# Bod1 Biorientation of chromosomes in cell division protein 1 in Rattus norvegicus

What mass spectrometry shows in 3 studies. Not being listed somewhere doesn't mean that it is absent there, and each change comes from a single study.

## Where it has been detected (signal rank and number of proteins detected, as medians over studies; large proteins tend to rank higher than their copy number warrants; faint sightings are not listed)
  lateral septum	no. 2600 of 3800 (1 study)
  nucleus accumbens	no. 3100 of 4600 (1 study)
  primitive heart tube	no. 4900 of 7100 (1 study)
  heart primordium	no. 5000 of 7200 (1 study)